Title: LOC100807221 – Peptidase A1 domain-containing protein, Glycine max

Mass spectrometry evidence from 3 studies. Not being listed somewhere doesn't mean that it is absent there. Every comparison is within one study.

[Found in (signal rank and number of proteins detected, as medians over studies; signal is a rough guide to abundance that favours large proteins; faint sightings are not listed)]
alternative protein food  #800 of 4300 (1 study)
tofu  #870 of 1300 (1 study)

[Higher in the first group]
roots including hypocotyl of 4-day-old soybean seedlings, cultivar Enrei | flooding (2 days) vs non-flooded, in wild type | 6.2-fold (n=3)
roots including hypocotyl of 4-day-old soybean seedlings, flooding-tolerant mutant line | flooding (2 days) vs non-flooded, in mutant line | 3.8-fold (n=3)